# HUL5 E3 ubiquitin-protein ligase HUL5, Saccharomyces cerevisiae [P53119]

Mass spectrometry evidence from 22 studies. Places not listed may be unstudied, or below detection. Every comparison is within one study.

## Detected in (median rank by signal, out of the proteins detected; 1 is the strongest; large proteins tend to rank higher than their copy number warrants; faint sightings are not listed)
  meiotic cells: rank 1700 of 2600 (1 study)
  cultured cells: rank 2200 of 3900 (17 studies, middle half 1700 to 2400)

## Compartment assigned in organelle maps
  nucleus: yeast cells

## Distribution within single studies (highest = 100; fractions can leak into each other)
  fractions of cultured cells: 78,000 g pellet 100, 24,000 g pellet 66, 12,000 g pellet 36, 1,000 g pellet 32, down to 6,000 g pellet 22

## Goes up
  2 h glycerol at 37°C vs glucose, wild type [Saccharomyces cerevisiae BY4741 cells]: 1.9x (n=4)
  8 mM DTT (2 h) vs untreated [whole-cell homogenate of Saccharomyces cerevisiae (strain SSY122) cells grown in SCD medium]: 2.6x (n=3)
  prior heat shock vs no heat shock, 1 h glucose starvation with antimycin A [haploid Saccharomyces cerevisiae cells grown in SCD medium]: 1.5x (n=4)

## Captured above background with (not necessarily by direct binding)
  HA-PUB1 WT pull-down vs background control pull-down [anti-HA pull-downs from Saccharomyces cerevisiae cell lysates]: 3.8x (n=5)
  Mcm4-GFP pull-down vs untagged control, both untreated [GFP-trap pull-downs from Saccharomyces cerevisiae W303 cells]: quantified only in Mcm4-GFP, untreated (n=4)
  Mcm4-GFP pull-down vs untagged control, both with MMS [GFP-trap pull-downs from Saccharomyces cerevisiae W303 cells]: quantified only in Mcm4-GFP, MMS (n=3)